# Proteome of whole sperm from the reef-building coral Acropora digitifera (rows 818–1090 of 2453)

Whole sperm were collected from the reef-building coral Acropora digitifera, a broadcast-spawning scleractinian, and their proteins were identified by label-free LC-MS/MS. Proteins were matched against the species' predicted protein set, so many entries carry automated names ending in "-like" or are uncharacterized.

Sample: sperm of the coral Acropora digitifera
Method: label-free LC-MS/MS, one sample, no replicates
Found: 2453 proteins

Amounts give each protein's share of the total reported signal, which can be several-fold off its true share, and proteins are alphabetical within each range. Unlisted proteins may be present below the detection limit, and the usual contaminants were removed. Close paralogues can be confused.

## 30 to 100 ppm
XP_015747207.1 IQ domain-containing protein G-like
XP_015747331.1 enkurin domain-containing protein 1-like
XP_015747411.1 citrate lyase subunit beta-like protein, mitochondrial
XP_015747580.1 proteasome subunit alpha type-3-like
XP_015747584.1 ras-related protein Rab-5C
XP_015747605.1 uncharacterized protein LOC107327375
XP_015747931.1 protein FAM210B-like
XP_015748107.1 exocyst complex component 1-like, partial
XP_015748404.1 spermatogenesis-associated protein 6-like isoform X1
XP_015748696.1 WD repeat-containing protein 90-like
XP_015748711.1 deleted in lung and esophageal cancer protein 1-like
XP_015748839.1 uncharacterized protein LOC107328628 isoform X1
XP_015748840.1 uncharacterized protein LOC107328628 isoform X1
XP_015748841.1 uncharacterized protein LOC107328628 isoform X1
XP_015748843.1 uncharacterized protein LOC107328628 isoform X1
XP_015748844.1 uncharacterized protein LOC107328628 isoform X2
XP_015748845.1 uncharacterized protein LOC107328628 isoform X2
XP_015749297.1 X-ray radiation resistance-associated protein 1-like
XP_015749541.1 dynein heavy chain 5, axonemal-like
XP_015750438.1 axonemal 84 kDa protein-like
XP_015750457.1 dynein regulatory complex protein 1-like
XP_015750477.1 pyruvate carboxylase, mitochondrial-like, partial
XP_015750662.1 tenascin-like, partial
XP_015751846.1 carbonyl reductase
XP_015751890.1 methylglutaconyl-CoA hydratase, mitochondrial-like
XP_015752006.1 importin-5-like
XP_015752196.1 creatine kinase S-type, mitochondrial-like isoform X2
XP_015752309.1 26S protease regulatory subunit 6B
XP_015752374.1 retinal rod rhodopsin-sensitive cGMP 3',5'-cyclic phosphodiesterase subunit delta-like
XP_015752422.1 T-complex protein 1 subunit eta-like
XP_015752464.1 alcohol dehydrogenase
XP_015752694.1 retinol dehydrogenase 12-like
XP_015752714.1 A-kinase anchor protein 14-like
XP_015752805.1 calcium-binding protein 39-like
XP_015752862.1 LOW QUALITY PROTEIN: coiled-coil domain-containing protein 173-like
XP_015752948.1 myotubularin-related protein 5-like, partial
XP_015752954.1 NEDD8-conjugating enzyme Ubc12-like
XP_015753442.1 ornithine aminotransferase, mitochondrial-like
XP_015753578.1 arrestin domain-containing protein 4-like
XP_015753588.1 acyl-CoA dehydrogenase family member 10-like
XP_015753627.1 uncharacterized protein C7orf57 homolog
XP_015753675.1 uncharacterized protein LOC107333368
XP_015753893.1 uncharacterized protein LOC107333575
XP_015753941.1 golgin subfamily A member 6-like protein 22
XP_015753961.1 cilia- and flagella-associated protein 44-like
XP_015754237.1 glutathione S-transferase kappa 1-like
XP_015754696.1 protein disulfide-isomerase A3-like
XP_015754889.1 sphingomyelin phosphodiesterase 4-like
XP_015755032.1 testis-specific serine/threonine-protein kinase 3-like
XP_015755033.1 non-lysosomal glucosylceramidase-like
XP_015755220.1 26S proteasome non-ATPase regulatory subunit 8-like
XP_015755326.1 coiled-coil domain-containing protein 61-like
XP_015755328.1 protein phosphatase 1A-like
XP_015755656.1 calreticulin-like isoform X2
XP_015755720.1 succinyl-CoA:3-ketoacid coenzyme A transferase 1, mitochondrial-like
XP_015755968.1 3-hydroxyisobutyryl-CoA hydrolase, mitochondrial-like, partial
XP_015756133.1 dnaJ homolog subfamily B member 1-like
XP_015756349.1 ribonuclease UK114-like
XP_015756449.1 latent-transforming growth factor beta-binding protein 2-like
XP_015756542.1 coenzyme Q-binding protein COQ10 homolog B, mitochondrial-like isoform X1
XP_015756543.1 coenzyme Q-binding protein COQ10 homolog B, mitochondrial-like isoform X2
XP_015756544.1 coenzyme Q-binding protein COQ10 homolog B, mitochondrial-like isoform X3
XP_015756567.1 14-3-3-like protein
XP_015756568.1 14-3-3 protein theta-like
XP_015756818.1 mitochondrial glutamate carrier 2-like
XP_015756819.1 mitochondrial glutamate carrier 2-like
XP_015756820.1 mitochondrial glutamate carrier 2-like
XP_015757011.1 leucine-rich repeat-containing protein 45-like
XP_015757255.1 spermatogenesis-associated protein 17-like
XP_015757319.1 dynein regulatory complex protein 1-like
XP_015757441.1 apoptosis-inducing factor 3-like isoform X1
XP_015757442.1 apoptosis-inducing factor 3-like isoform X2
XP_015757450.1 cytochrome c oxidase subunit 6A, mitochondrial-like
XP_015757467.1 NADH dehydrogenase [ubiquinone] flavoprotein 1, mitochondrial-like
XP_015757635.1 ADP-ribosylation factor 3-like
XP_015757636.1 ADP-ribosylation factor 3-like
XP_015757714.1 protein usf-like
XP_015757986.1 uncharacterized protein C10orf107 homolog isoform X1
XP_015757987.1 uncharacterized protein C10orf107 homolog isoform X1
XP_015757988.1 uncharacterized protein C10orf107 homolog isoform X2
XP_015757989.1 uncharacterized protein C10orf107 homolog isoform X3
XP_015758093.1 LOW QUALITY PROTEIN: zinc-binding alcohol dehydrogenase domain-containing protein 2-like
XP_015758293.1 testis-specific serine/threonine-protein kinase 3-like
XP_015758476.1 uncharacterized protein LOC107337760
XP_015758543.1 nicotinamide/nicotinic acid mononucleotide adenylyltransferase 1-like
XP_015758545.1 latent-transforming growth factor beta-binding protein 1-like
XP_015758569.1 fumarylacetoacetate hydrolase domain-containing protein 2-like
XP_015758591.1 adenylate kinase isoenzyme 5-like
XP_015758682.1 serine/threonine-protein kinase STK11-like
XP_015758736.1 unconventional myosin-Ic-like
XP_015758771.1 caseinolytic peptidase B protein homolog
XP_015758888.1 cytoplasmic dynein 1 heavy chain 1-like, partial
XP_015759296.1 elongation factor 2-like
XP_015759764.1 diphosphoinositol polyphosphate phosphohydrolase 1-like isoform X1
XP_015759776.1 lactoylglutathione lyase-like isoform X1
XP_015759777.1 lactoylglutathione lyase-like isoform X2
XP_015759784.1 LETM1 domain-containing protein 1-like
XP_015759868.1 myeloid leukemia factor 1-like
XP_015759885.1 uncharacterized protein LOC107339154
XP_015760028.1 ornithine carbamoyltransferase, mitochondrial-like
XP_015760029.1 ornithine carbamoyltransferase, mitochondrial-like
XP_015760219.1 WD repeat-containing protein 66-like
XP_015760299.1 26S protease regulatory subunit 8-like
XP_015760996.1 ras-related protein Rap-1A
XP_015761072.1 cytochrome c oxidase assembly factor 5-like
XP_015761104.1 LOW QUALITY PROTEIN: 2-amino-3-ketobutyrate coenzyme A ligase, mitochondrial-like
XP_015761123.1 26S protease regulatory subunit 6B isoform X1
XP_015761124.1 26S protease regulatory subunit 6B isoform X2
XP_015761141.1 propionyl-CoA carboxylase beta chain, mitochondrial-like
XP_015761147.1 LOW QUALITY PROTEIN: glyoxylate reductase/hydroxypyruvate reductase-like
XP_015761329.1 nuclear pore complex protein Nup160-like
XP_015761537.1 apolipophorins-like
XP_015761737.1 leucine-rich repeat-containing protein 43-like
XP_015761877.1 cGMP-specific 3',5'-cyclic phosphodiesterase-like
XP_015761902.1 probable phospholipid-transporting ATPase IF isoform X1
XP_015761903.1 probable phospholipid-transporting ATPase IF isoform X2
XP_015761904.1 probable phospholipid-transporting ATPase IF isoform X3
XP_015762021.1 programmed cell death 6-interacting protein-like
XP_015762155.1 DNA-(apurinic or apyrimidinic site) lyase-like
XP_015762228.1 serine/threonine/tyrosine-interacting-like protein 1
XP_015762396.1 glutathione S-transferase U20-like
XP_015762573.1 centrosomal protein of 290 kDa-like
XP_015762580.1 probable transaldolase
XP_015762706.1 uncharacterized protein LOC107341759
XP_015762805.1 methylmalonate-semialdehyde dehydrogenase [acylating], mitochondrial-like
XP_015763134.1 patched domain-containing protein 3-like
XP_015763339.1 uncharacterized protein LOC107342357
XP_015763534.1 spermatogenesis-associated protein 4-like
XP_015763565.1 uncharacterized protein LOC107342580 isoform X1
XP_015763736.1 LOW QUALITY PROTEIN: cob(I)yrinic acid a,c-diamide adenosyltransferase, mitochondrial-like
XP_015763884.1 ubiquitin thioesterase OTUB1-like, partial
XP_015764016.1 NADP-dependent malic enzyme-like
XP_015764039.1 uncharacterized protein LOC107343033 isoform X1
XP_015764040.1 uncharacterized protein LOC107343033 isoform X2
XP_015764048.1 meckelin-like
XP_015764258.1 3-oxoacyl-[acyl-carrier-protein] reductase FabG-like, partial
XP_015764262.1 MORN repeat-containing protein 5-like
XP_015764397.1 histidine triad nucleotide-binding protein 1-like
XP_015764404.1 histidine triad nucleotide-binding protein 1-like
XP_015764744.1 ubiquitin carboxyl-terminal hydrolase isozyme L5-like isoform X1
XP_015764745.1 ubiquitin carboxyl-terminal hydrolase isozyme L5-like isoform X2
XP_015764749.1 influenza virus NS1A-binding protein homolog
XP_015764926.1 uncharacterized protein LOC107343819
XP_015764994.1 coiled-coil domain-containing protein 18-like
XP_015765005.1 persulfide dioxygenase ETHE1 homolog, mitochondrial-like isoform X5
XP_015765120.1 cell division control protein 42 homolog isoform X1
XP_015765417.1 alcohol dehydrogenase class-3-like, partial
XP_015765502.1 phosphoglucomutase-2-like
XP_015765795.1 uncharacterized protein LOC107344619
XP_015765801.1 uncharacterized protein LOC107344626
XP_015765806.1 calcium-binding mitochondrial carrier protein SCaMC-2-like
XP_015765905.1 WD repeat-containing protein 35-like
XP_015765929.1 reticulon-4-interacting protein 1, mitochondrial-like isoform X1
XP_015765937.1 reticulon-4-interacting protein 1, mitochondrial-like isoform X2
XP_015766063.1 phosphatidylinositol transfer protein beta isoform-like
XP_015766144.1 ciliogenesis-associated TTC17-interacting protein-like isoform X1
XP_015766145.1 ciliogenesis-associated TTC17-interacting protein-like isoform X2
XP_015766364.1 26S protease regulatory subunit 6A-like
XP_015766383.1 retinal dehydrogenase 1-like
XP_015766503.1 LOW QUALITY PROTEIN: enoyl-CoA delta isomerase 1, mitochondrial-like
XP_015766680.1 alanine aminotransferase 2-like
XP_015766710.1 fumarylacetoacetase-like
XP_015766761.1 cGMP-dependent 3',5'-cyclic phosphodiesterase-like
XP_015766937.1 casein kinase II subunit alpha-like, partial
XP_015766947.1 dehydrogenase/reductase SDR family member 4-like
XP_015767319.1 28S ribosomal protein S36, mitochondrial-like
XP_015767386.1 protein usf-like
XP_015767662.1 glutathione S-transferase omega-1-like
XP_015767698.1 tetraketide alpha-pyrone reductase 2-like isoform X2
XP_015768330.1 histidine--tRNA ligase, cytoplasmic-like, partial
XP_015768449.1 cilia- and flagella-associated protein 99-like
XP_015768489.1 LRP2-binding protein-like
XP_015768543.1 ATP synthase mitochondrial F1 complex assembly factor 2-like
XP_015768578.1 uncharacterized protein LOC107347205
XP_015768680.1 AP-1 complex subunit beta-1-like
XP_015769495.1 protein pitchfork-like
XP_015769610.1 LOW QUALITY PROTEIN: NADH-cytochrome b5 reductase 3-like
XP_015769623.1 cytosolic non-specific dipeptidase-like isoform X1
XP_015769756.1 protein ABHD17B-like
XP_015769764.1 outer dynein arm protein 1-like
XP_015769919.1 V-type proton ATPase subunit B-like
XP_015769931.1 serine protease HTRA2, mitochondrial-like
XP_015770240.1 uncharacterized protein C1orf101-like
XP_015770382.1 nuclear pore complex protein Nup54-like
XP_015770572.1 dnaJ homolog subfamily A member 2-like
XP_015770733.1 protein phosphatase 1 regulatory subunit 32-like
XP_015770888.1 potassium/sodium hyperpolarization-activated cyclic nucleotide-gated channel 4-like
XP_015770899.1 neuroplastin-like
XP_015770941.1 uncharacterized protein LOC107349320
XP_015770989.1 cilia- and flagella-associated protein 221-like
XP_015771068.1 leucine-rich repeat-containing protein 34-like
XP_015771074.1 nucleoporin NUP188 homolog
XP_015771142.1 protein phosphatase methylesterase 1-like isoform X1
XP_015771206.1 LOW QUALITY PROTEIN: dynein heavy chain 5, axonemal-like
XP_015771226.1 ubiquitin-conjugating enzyme E2 variant 2-like
XP_015771238.1 UPF0573 protein C2orf70 homolog B-like
XP_015771333.1 exocyst complex component 3-like
XP_015771378.1 phospholipase DDHD2-like
XP_015771547.1 ras-related protein Rab-11A-like
XP_015771633.1 putative methyltransferase NSUN7
XP_015771686.1 isovaleryl-CoA dehydrogenase, mitochondrial-like
XP_015771690.1 26S proteasome non-ATPase regulatory subunit 2-like
XP_015771845.1 marginal zone B- and B1-cell-specific protein-like
XP_015772118.1 phospholipase DDHD1-like, partial
XP_015772521.1 centrosomal protein of 112 kDa-like
XP_015772815.1 voltage-dependent calcium channel subunit alpha-2/delta-3-like
XP_015772966.1 WD repeat-containing protein 35-like
XP_015772988.1 uncharacterized protein LOC107351206
XP_015773008.1 protein deglycase DJ-1-like
XP_015773036.1 proteasome subunit beta type-4-like
XP_015773088.1 TRAF3-interacting protein 1-like
XP_015773227.1 probable E3 ubiquitin-protein ligase HERC1
XP_015773274.1 phosphatidylinositol 5-phosphate 4-kinase type-2 beta-like
XP_015773443.1 probable protein phosphatase 2C T23F11.1
XP_015773469.1 enolase-like protein ENO4
XP_015773532.1 intraflagellar transport protein 22 homolog
XP_015773698.1 uncharacterized protein LOC107351910
XP_015773699.1 uncharacterized protein LOC107351911
XP_015773736.1 multifunctional protein ADE2-like
XP_015774247.1 IQ domain-containing protein H-like isoform X1
XP_015774248.1 IQ domain-containing protein H-like isoform X2
XP_015774344.1 WD repeat-containing protein 37-like
XP_015774666.1 T-complex protein 1 subunit beta-like
XP_015774684.1 solute carrier family 25 member 44-like
XP_015774797.1 mitochondrial import inner membrane translocase subunit Tim21-like
XP_015775095.1 mitochondrial-processing peptidase subunit alpha-like
XP_015775101.1 NADH dehydrogenase [ubiquinone] 1 alpha subcomplex assembly factor 3-like isoform X1
XP_015775177.1 ADP-ribosylation factor-like protein 15
XP_015775191.1 endophilin-A2-like
XP_015775235.1 LOW QUALITY PROTEIN: dynamin-like 120 kDa protein, mitochondrial
XP_015775345.1 probable E3 ubiquitin-protein ligase HECTD4
XP_015775442.1 serine/threonine-protein phosphatase 2A activator-like
XP_015775471.1 uncharacterized protein LOC107353648
XP_015775569.1 axonemal 84 kDa protein-like
XP_015775778.1 acyl-coenzyme A thioesterase 13-like
XP_015775781.1 trans-2-enoyl-CoA reductase, mitochondrial-like isoform X1
XP_015775908.1 long-chain-fatty-acid--CoA ligase 1-like
XP_015775936.1 enoyl-CoA hydratase, mitochondrial-like
XP_015775937.1 enoyl-CoA hydratase, mitochondrial-like
XP_015775940.1 nuclear pore complex protein Nup153-like
XP_015776075.1 calcium uptake protein 1 homolog, mitochondrial-like
XP_015776240.1 T-complex protein 1 subunit alpha-like
XP_015776632.1 dedicator of cytokinesis protein 7-like
XP_015777401.1 ras-like GTP-binding protein YPT1
XP_015777566.1 centrosomal protein of 70 kDa-like
XP_015777703.1 UPF0565 protein C2orf69 homolog isoform X1
XP_015777932.1 dynein heavy chain 8, axonemal-like
XP_015778041.1 TOM1-like protein 2
XP_015778077.1 UPF0728 protein v1g117062-like
XP_015778196.1 kelch-like protein 12
XP_015778323.1 nucleoporin NUP53-like isoform X1
XP_015778324.1 nucleoporin NUP53-like isoform X2
XP_015778444.1 dynein heavy chain 6, axonemal-like
XP_015778568.1 phosphoribosyl pyrophosphate synthase-associated protein 2-like isoform X1
XP_015778569.1 phosphoribosyl pyrophosphate synthase-associated protein 2-like isoform X2
XP_015779286.1 glyoxalase domain-containing protein 4-like
XP_015779322.1 POC1 centriolar protein homolog A-like isoform X1
XP_015779323.1 POC1 centriolar protein homolog A-like isoform X1
XP_015779324.1 POC1 centriolar protein homolog A-like isoform X1
XP_015779325.1 POC1 centriolar protein homolog A-like isoform X1
XP_015779326.1 POC1 centriolar protein homolog A-like isoform X2
XP_015779465.1 ubiquitin-conjugating enzyme E2-17 kDa
XP_015779473.1 CDGSH iron-sulfur domain-containing protein 2 homolog A-like
XP_015779499.1 dynein heavy chain domain-containing protein 1-like
XP_015779553.1 glyoxalase domain-containing protein 4-like
XP_015779621.1 nephrocystin-4-like
XP_015780010.1 uncharacterized protein C2orf61-like
XP_015780063.1 F-box/LRR-repeat protein 2-like
XP_015780202.1 long-chain-fatty-acid--CoA ligase 1-like
XP_015780225.1 probable aminopeptidase NPEPL1
XP_015780228.1 glyoxal reductase-like
XP_015780374.1 ankyrin repeat domain-containing protein 26-like
XP_015780493.1 LOW QUALITY PROTEIN: V-type proton ATPase catalytic subunit A isoform 2-like